# Mpped1 – Metallophosphoesterase domain-containing protein 1 in Mus musculus

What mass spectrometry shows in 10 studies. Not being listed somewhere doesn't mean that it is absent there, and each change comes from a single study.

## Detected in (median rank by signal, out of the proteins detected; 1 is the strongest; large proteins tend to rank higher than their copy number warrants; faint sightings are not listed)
- embryonic cerebral cortex — rank 2100 of 6200 (2 studies, 2000 to 2100)
- cortical neurons (Mus musculus with West Nile virus) — rank 3100 of 4800 (1 study)
- cortical neurons — rank 3800 of 6900 (3 studies, 3400 to 4300)
- primary neurons — rank 6100 of 9200 (1 study)

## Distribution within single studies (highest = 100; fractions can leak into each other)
- fractions of neural stem cells: nucleus 100, whole 33, cytosol 32

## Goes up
- E15.5 vs E14, in neocortex lysate of CD-1 mice: 2.5-fold (n=3)

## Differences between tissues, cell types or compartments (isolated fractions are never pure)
- brain capillary fraction vs whole brain lysate, in Mus musculus: 2-fold higher (n=4)
- nucleus vs whole cell input, in mouse neural stem cells: 3-fold higher (n=4)
- nucleus vs cytosol, in mouse neural stem cells: 3-fold higher (n=4)